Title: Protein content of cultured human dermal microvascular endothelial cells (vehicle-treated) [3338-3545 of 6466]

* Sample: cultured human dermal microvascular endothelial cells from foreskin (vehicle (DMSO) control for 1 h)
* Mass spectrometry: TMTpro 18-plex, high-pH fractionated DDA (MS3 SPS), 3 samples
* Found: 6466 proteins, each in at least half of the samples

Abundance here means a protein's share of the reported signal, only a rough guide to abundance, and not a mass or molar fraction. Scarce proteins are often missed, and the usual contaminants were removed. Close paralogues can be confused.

3338. MSI2 (RNA-binding protein Musashi homolog 2) [Q96DH6]; 65 ppm
3339. MAP2K1 (Dual specificity mitogen-activated protein kinase kinase 1) [Q02750]; 65 ppm
3340. LDLRAP1 (Low density lipoprotein receptor adapter protein 1) [Q5SW96]; 64 ppm
3341. SMYD5 (Protein-lysine N-trimethyltransferase SMYD5) [Q6GMV2]; 64 ppm
3342. SNU13 (NHP2-like protein 1) [P55769]; 64 ppm
3343. STEAP1 (STEAP1 protein) [Q9UHE8]; 64 ppm
3344. RNGTT (mRNA-capping enzyme) [O60942]; 64 ppm
3345. GPATCH8 (G patch domain-containing protein 8) [Q9UKJ3]; 64 ppm
3346. NFIA (Nuclear factor 1 A-type) [Q12857]; 64 ppm
3347. RBBP5 (Retinoblastoma-binding protein 5) [Q15291]; 64 ppm
3348. GCFC2 (Intron Large complex component GCFC2) [P16383]; 64 ppm
3349. TSPAN14 (Tetraspanin-14) [Q8NG11]; 64 ppm
3350. SLC38A2 (Sodium-coupled neutral amino acid symporter 2) [Q96QD8]; 64 ppm
3351. RRAS (Ras-related protein R-Ras) [P10301]; 64 ppm
3352. TAF7 (Transcription initiation factor TFIID subunit 7) [Q15545]; 64 ppm
3353. WBP2 (WW domain-binding protein 2) [Q969T9]; 64 ppm
3354. CALCOCO2 (Calcium-binding and coiled-coil domain-containing protein 2) [Q13137]; 64 ppm
3355. RAB3B (Ras-related protein Rab-3B) [P20337]; 64 ppm
3356. ARL6IP4 (ADP-ribosylation factor-like protein 6-interacting protein 4) [Q66PJ3]; 64 ppm
3357. FAM111A (Serine protease FAM111A) [Q96PZ2]; 64 ppm
3358. SRSF2 (Serine/arginine-rich splicing factor 2) [Q01130]; 64 ppm
3359. INIP (SOSS complex subunit C) [Q9NRY2]; 64 ppm
3360. COPS7A (COP9 signalosome complex subunit 7a) [Q9UBW8]; 64 ppm
3361. PDE4D (3',5'-cyclic-AMP phosphodiesterase 4D) [Q08499]; 64 ppm
3362. MCM3AP (Germinal-center associated nuclear protein) [O60318]; 64 ppm
3363. PIK3CA (Phosphatidylinositol 4,5-bisphosphate 3-kinase catalytic subunit alpha isoform) [P42336]; 64 ppm
3364. SMARCD1 (SWI/SNF-related matrix-associated actin-dependent regulator of chromatin subfamily D member 1) [Q96GM5]; 64 ppm
3365. OSBP2 (Oxysterol-binding protein 2) [Q969R2]; 64 ppm
3366. NCBP3 (Nuclear cap-binding protein subunit 3) [Q53F19]; 64 ppm
3367. HCCS (Holocytochrome c-type synthase) [P53701]; 64 ppm
3368. NVL (Nuclear valosin-containing protein-like) [O15381]; 64 ppm
3369. MYG1 (MYG1 exonuclease) [Q9HB07]; 64 ppm
3370. YEATS4 (YEATS domain-containing protein 4) [O95619]; 64 ppm
3371. FKBP2 (Peptidyl-prolyl cis-trans isomerase FKBP2) [P26885]; 64 ppm
3372. CDH2 (Cadherin-2) [P19022]; 64 ppm
3373. MRPL58 (Large ribosomal subunit protein mL62) [Q14197]; 63 ppm
3374. ATP5F1D (ATP synthase F(1) complex subunit delta, mitochondrial) [P30049]; 63 ppm
3375. TAP1 (Antigen peptide transporter 1) [Q03518]; 63 ppm
3376. PAIP2 (Polyadenylate-binding protein-interacting protein 2) [Q9BPZ3]; 63 ppm
3377. DPM1 (Dolichol-phosphate mannosyltransferase subunit 1) [O60762]; 63 ppm
3378. MRPL51 (Large ribosomal subunit protein mL51) [Q4U2R6]; 63 ppm
3379. MARK2 (Serine/threonine-protein kinase MARK2) [Q7KZI7]; 63 ppm
3380. CNOT2 (CCR4-NOT transcription complex subunit 2) [Q9NZN8]; 63 ppm
3381. RNASEH2A (Ribonuclease H2 subunit A) [O75792]; 63 ppm
3382. SUOX (Sulfite oxidase, mitochondrial) [P51687]; 63 ppm
3383. CD99 (CD99 antigen) [P14209]; 63 ppm
3384. DCAF7 (DDB1- and CUL4-associated factor 7) [P61962]; 63 ppm
3385. RAF1 (RAF proto-oncogene serine/threonine-protein kinase) [P04049]; 63 ppm
3386. RASAL2 (Ras GTPase-activating protein nGAP) [Q9UJF2]; 63 ppm
3387. GSTM2 (Glutathione S-transferase Mu 2) [P28161]; 63 ppm
3388. SGTB (Small glutamine-rich tetratricopeptide repeat-containing protein beta) [Q96EQ0]; 63 ppm
3389. BAD (Bcl2-associated agonist of cell death) [Q92934]; 63 ppm
3390. RABGEF1 (Rab5 GDP/GTP exchange factor) [Q9UJ41]; 63 ppm
3391. LCMT1 (Leucine carboxyl methyltransferase 1) [Q9UIC8]; 63 ppm
3392. NELFA (Negative elongation factor A) [Q9H3P2]; 63 ppm
3393. TATDN1 (Deoxyribonuclease TATDN1) [Q6P1N9]; 63 ppm
3394. TMEM167A (Protein kish-A) [Q8TBQ9]; 63 ppm
3395. TRIM32 (E3 ubiquitin-protein ligase TRIM32) [Q13049]; 63 ppm
3396. SVIP (Small VCP/p97-interacting protein) [Q8NHG7]; 63 ppm
3397. DGCR8 (Microprocessor complex subunit DGCR8) [Q8WYQ5]; 63 ppm
3398. MRPS25 (Small ribosomal subunit protein mS25) [P82663]; 63 ppm
3399. GPR108 (Protein GPR108) [Q9NPR9]; 62 ppm
3400. TRAPPC2L (Trafficking protein particle complex subunit 2-like protein) [Q9UL33]; 62 ppm
3401. COMMD10 (COMM domain-containing protein 10) [Q9Y6G5]; 62 ppm
3402. KIF3B (Kinesin-like protein KIF3B) [O15066]; 62 ppm
3403. PQBP1 (Polyglutamine-binding protein 1) [O60828]; 62 ppm
3404. DNAJC1 (DnaJ homolog subfamily C member 1) [Q96KC8]; 62 ppm
3405. CTDP1 (RNA polymerase II subunit A C-terminal domain phosphatase) [Q9Y5B0]; 62 ppm
3406. HERC2 (E3 ubiquitin-protein ligase HERC2) [O95714]; 62 ppm
3407. CAPG (Macrophage-capping protein) [P40121]; 62 ppm
3408. SUMF2 (Inactive C-alpha-formylglycine-generating enzyme 2) [Q8NBJ7]; 62 ppm
3409. MRPL35 (Large ribosomal subunit protein bL35m) [Q9NZE8]; 62 ppm
3410. ACTL6A (Actin-like protein 6A) [O96019]; 62 ppm
3411. CASP6 (Caspase-6) [P55212]; 62 ppm
3412. ATP6V1F (V-type proton ATPase subunit F) [Q16864]; 62 ppm
3413. MRPL44 (Large ribosomal subunit protein mL44) [Q9H9J2]; 62 ppm
3414. ABLIM3 (Actin-binding LIM protein 3) [O94929]; 62 ppm
3415. NHSL1 (NHS-like protein 1) [Q5SYE7]; 62 ppm
3416. UBXN6 (UBX domain-containing protein 6) [Q9BZV1]; 62 ppm
3417. KATNAL1 (Katanin p60 ATPase-containing subunit A-like 1) [Q9BW62]; 62 ppm
3418. TMED5 (Transmembrane emp24 domain-containing protein 5) [Q9Y3A6]; 62 ppm
3419. CASK (Peripheral plasma membrane protein CASK) [O14936]; 62 ppm
3420. AGRN (Agrin) [O00468]; 62 ppm
3421. ODR4 (Protein odr-4 homolog) [Q5SWX8]; 62 ppm
3422. PMF1 (Polyamine-modulated factor 1) [Q6P1K2]; 62 ppm
3423. UFSP2 (Ufm1-specific protease 2) [Q9NUQ7]; 62 ppm
3424. NFAT5 (Nuclear factor of activated T-cells 5) [O94916]; 62 ppm
3425. DDX52 (Probable ATP-dependent RNA helicase DDX52) [Q9Y2R4]; 62 ppm
3426. YTHDC1 (YTH domain-containing protein 1) [Q96MU7]; 62 ppm
3427. RASSF2 (Ras association domain-containing protein 2) [P50749]; 62 ppm
3428. GLT8D1 (Glycosyltransferase 8 domain-containing protein 1) [Q68CQ7]; 62 ppm
3429. F11R (Junctional adhesion molecule A) [Q9Y624]; 62 ppm
3430. TRAPPC9 (Trafficking protein particle complex subunit 9) [Q96Q05]; 62 ppm
3431. OCIAD1 (OCIA domain-containing protein 1) [Q9NX40]; 62 ppm
3432. CPNE8 (Copine-8) [Q86YQ8]; 62 ppm
3433. MYLK (Myosin light chain kinase, smooth muscle) [Q15746]; 62 ppm
3434. INTS5 (Integrator complex subunit 5) [Q6P9B9]; 62 ppm
3435. BRAT1 (Integrator complex assembly factor BRAT1) [Q6PJG6]; 62 ppm
3436. NUBP1 (Cytosolic Fe-S cluster assembly factor NUBP1) [P53384]; 62 ppm
3437. SETDB1 (Histone-lysine N-methyltransferase SETDB1) [Q15047]; 62 ppm
3438. RPRD1A (Regulation of nuclear pre-mRNA domain-containing protein 1A) [Q96P16]; 62 ppm
3439. ITM2B (Integral membrane protein 2B) [Q9Y287]; 61 ppm
3440. HYPK (Huntingtin-interacting protein K) [Q9NX55]; 61 ppm
3441. SIL1 (Nucleotide exchange factor SIL1) [Q9H173]; 61 ppm
3442. SUZ12 (Polycomb protein SUZ12) [Q15022]; 61 ppm
3443. EI24 (Etoposide-induced protein 2.4 homolog) [O14681]; 61 ppm
3444. PRPF38A (Pre-mRNA-splicing factor 38A) [Q8NAV1]; 61 ppm
3445. ARHGEF17 (Rho guanine nucleotide exchange factor 17) [Q96PE2]; 61 ppm
3446. ENY2 (Transcription and mRNA export factor ENY2) [Q9NPA8]; 61 ppm
3447. RTN3 (Reticulon-3) [O95197]; 61 ppm
3448. AK4 (Adenylate kinase 4, mitochondrial) [P27144]; 61 ppm
3449. TMED7 (Transmembrane emp24 domain-containing protein 7) [Q9Y3B3]; 61 ppm
3450. DMAP1 (DNA methyltransferase 1-associated protein 1) [Q9NPF5]; 61 ppm
3451. ENDOG (Endonuclease G, mitochondrial) [Q14249]; 61 ppm
3452. EHBP1 (EH domain-binding protein 1) [Q8NDI1]; 61 ppm
3453. PWP1 (Periodic tryptophan protein 1 homolog) [Q13610]; 61 ppm
3454. TMEM131 (Transmembrane protein 131) [Q92545]; 61 ppm
3455. ZNF326 (DBIRD complex subunit ZNF326) [Q5BKZ1]; 61 ppm
3456. HSD17B2 (17-beta-hydroxysteroid dehydrogenase type 2) [P37059]; 61 ppm
3457. SLAIN2 (SLAIN motif-containing protein 2) [Q9P270]; 61 ppm
3458. NCS1 (Neuronal calcium sensor 1) [P62166]; 61 ppm
3459. STX17 (Syntaxin-17) [P56962]; 61 ppm
3460. DAD1 (Dolichyl-diphosphooligosaccharide--protein glycosyltransferase subunit DAD1) [P61803]; 61 ppm
3461. RCSD1 (CapZ-interacting protein) [Q6JBY9]; 61 ppm
3462. CHMP6 (Charged multivesicular body protein 6) [Q96FZ7]; 61 ppm
3463. SIRT2 (NAD-dependent protein deacetylase sirtuin-2) [Q8IXJ6]; 61 ppm
3464. SLC25A17 (Peroxisomal membrane protein PMP34) [O43808]; 61 ppm
3465. USP19 (Ubiquitin carboxyl-terminal hydrolase 19) [O94966]; 61 ppm
3466. MMAA (Methylmalonic aciduria type A protein, mitochondrial) [Q8IVH4]; 61 ppm
3467. MAK16 (Protein MAK16 homolog) [Q9BXY0]; 61 ppm
3468. LRCH1 (Leucine-rich repeat and calponin homology domain-containing protein 1) [Q9Y2L9]; 61 ppm
3469. NELFE (Negative elongation factor E) [P18615]; 61 ppm
3470. BRD2 (Bromodomain-containing protein 2) [P25440]; 60 ppm
3471. MEPCE (7SK snRNA methylphosphate capping enzyme) [Q7L2J0]; 60 ppm
3472. FYTTD1 (UAP56-interacting factor) [Q96QD9]; 60 ppm
3473. HAUS4 (HAUS augmin-like complex subunit 4) [Q9H6D7]; 60 ppm
3474. TMEM33 (Transmembrane protein 33) [P57088]; 60 ppm
3475. SMARCAL1 (SWI/SNF-related matrix-associated actin-dependent regulator of chromatin subfamily A-like protein 1) [Q9NZC9]; 60 ppm
3476. MFSD10 (Major facilitator superfamily domain-containing protein 10) [Q14728]; 60 ppm
3477. POLD3 (DNA polymerase delta subunit 3) [Q15054]; 60 ppm
3478. POLE3 (DNA polymerase epsilon subunit 3) [Q9NRF9]; 60 ppm
3479. AKT1S1 (Proline-rich AKT1 substrate 1) [Q96B36]; 60 ppm
3480. CDKN2A (Cyclin-dependent kinase inhibitor 2A) [P42771]; 60 ppm
3481. GNA12 (Guanine nucleotide-binding protein subunit alpha-12) [Q03113]; 60 ppm
3482. SLC25A19 (Mitochondrial thiamine pyrophosphate carrier) [Q9HC21]; 60 ppm
3483. SLC4A7 (Sodium bicarbonate cotransporter 3) [Q9Y6M7]; 60 ppm
3484. SSNA1 (Microtubule nucleation factor SSNA1) [O43805]; 60 ppm
3485. ZCCHC17 (Zinc finger CCHC domain-containing protein 17) [Q9NP64]; 60 ppm
3486. MGAT2 (Alpha-1,6-mannosyl-glycoprotein 2-beta-N-acetylglucosaminyltransferase) [Q10469]; 60 ppm
3487. PEX14 (Peroxisomal membrane protein PEX14) [O75381]; 60 ppm
3488. ALDH1A2 (Retinal dehydrogenase 2) [O94788]; 60 ppm
3489. MTX2 (Metaxin-2) [O75431]; 60 ppm
3490. CAPN7 (Calpain-7) [Q9Y6W3]; 60 ppm
3491. RNASET2 (Ribonuclease T2) [O00584]; 60 ppm
3492. UBE2J1 (Ubiquitin-conjugating enzyme E2 J1) [Q9Y385]; 60 ppm
3493. ARMH3 (Armadillo-like helical domain-containing protein 3) [Q5T2E6]; 59 ppm
3494. NMD3 (60S ribosomal export protein NMD3) [Q96D46]; 59 ppm
3495. PI4K2A (Phosphatidylinositol 4-kinase type 2-alpha) [Q9BTU6]; 59 ppm
3496. NOL6 (Nucleolar protein 6) [Q9H6R4]; 59 ppm
3497. PARP9 (Protein mono-ADP-ribosyltransferase PARP9) [Q8IXQ6]; 59 ppm
3498. ACP1 (Low molecular weight phosphotyrosine protein phosphatase) [P24666]; 59 ppm
3499. CPTP (Ceramide-1-phosphate transfer protein) [Q5TA50]; 59 ppm
3500. PDCL (Phosducin-like protein) [Q13371]; 59 ppm
3501. CASKIN2 (Caskin-2) [Q8WXE0]; 59 ppm
3502. GSDMD (Gasdermin-D) [P57764]; 59 ppm
3503. HS1BP3 (HCLS1-binding protein 3) [Q53T59]; 59 ppm
3504. TNFAIP2 (Tumor necrosis factor alpha-induced protein 2) [Q03169]; 59 ppm
3505. GATD1 (Glutamine amidotransferase-like class 1 domain-containing protein 1) [Q8NB37]; 59 ppm
3506. PIGT (GPI-anchor transamidase component PIGT) [Q969N2]; 59 ppm
3507. TMCO3 (Transmembrane and coiled-coil domain-containing protein 3) [Q6UWJ1]; 59 ppm
3508. MAP3K7 (Mitogen-activated protein kinase kinase kinase 7) [O43318]; 59 ppm
3509. IFT122 (Intraflagellar transport protein 122 homolog) [Q9HBG6]; 59 ppm
3510. UQCRQ (Cytochrome b-c1 complex subunit 8) [O14949]; 59 ppm
3511. ACSF2 (Medium-chain acyl-CoA ligase ACSF2, mitochondrial) [Q96CM8]; 59 ppm
3512. RNF25 (E3 ubiquitin-protein ligase RNF25) [Q96BH1]; 59 ppm
3513. HSF1 (Heat shock factor protein 1) [Q00613]; 58 ppm
3514. DPYSL4 (Dihydropyrimidinase-related protein 4) [O14531]; 58 ppm
3515. MTIF2 (Translation initiation factor IF-2, mitochondrial) [P46199]; 58 ppm
3516. EFNB1 (Ephrin-B1) [P98172]; 58 ppm
3517. MRPL2 (Large ribosomal subunit protein uL2m) [Q5T653]; 58 ppm
3518. VWA8 (von Willebrand factor A domain-containing protein 8) [A3KMH1]; 58 ppm
3519. ARL6IP5 (PRA1 family protein 3) [O75915]; 58 ppm
3520. RIPK2 (Receptor-interacting serine/threonine-protein kinase 2) [O43353]; 58 ppm
3521. MED15 (Mediator of RNA polymerase II transcription subunit 15) [Q96RN5]; 58 ppm
3522. MRPL17 (Large ribosomal subunit protein bL17m) [Q9NRX2]; 58 ppm
3523. BANF1 (Barrier-to-autointegration factor) [O75531]; 58 ppm
3524. MFF (Mitochondrial fission factor) [Q9GZY8]; 58 ppm
3525. ABCA3 (Phospholipid-transporting ATPase ABCA3) [Q99758]; 58 ppm
3526. COMMD6 (COMM domain-containing protein 6) [Q7Z4G1]; 58 ppm
3527. TOR1A (Torsin-1A) [O14656]; 58 ppm
3528. ARSB (Arylsulfatase B) [P15848]; 58 ppm
3529. SLC12A7 (Solute carrier family 12 member 7) [Q9Y666]; 58 ppm
3530. METTL13 (eEF1A lysine and N-terminal methyltransferase) [Q8N6R0]; 58 ppm
3531. PPIF (Peptidyl-prolyl cis-trans isomerase F, mitochondrial) [P30405]; 58 ppm
3532. MOB4 (MOB-like protein phocein) [Q9Y3A3]; 58 ppm
3533. SELENON (Selenoprotein N) [Q9NZV5]; 58 ppm
3534. RAPGEF1 (Rap guanine nucleotide exchange factor 1) [Q13905]; 58 ppm
3535. HSD17B8 ((3R)-3-hydroxyacyl-CoA dehydrogenase) [Q92506]; 58 ppm
3536. HSBP1 (Heat shock factor-binding protein 1) [O75506]; 58 ppm
3537. ABRACL (Costars family protein ABRACL) [Q9P1F3]; 58 ppm
3538. EXOSC8 (Exosome complex component RRP43) [Q96B26]; 58 ppm
3539. TRIM3 (Tripartite motif-containing protein 3) [O75382]; 58 ppm
3540. CCDC51 (Mitochondrial potassium channel) [Q96ER9]; 58 ppm
3541. ARVCF (Splicing regulator ARVCF) [O00192]; 58 ppm
3542. ITPRIP (Inositol 1,4,5-trisphosphate receptor-interacting protein) [Q8IWB1]; 58 ppm
3543. CCDC43 (Coiled-coil domain-containing protein 43) [Q96MW1]; 58 ppm
3544. CBX1 (Chromobox protein homolog 1) [P83916]; 58 ppm
3545. DHX57 (Putative ATP-dependent RNA helicase DHX57) [Q6P158]; 58 ppm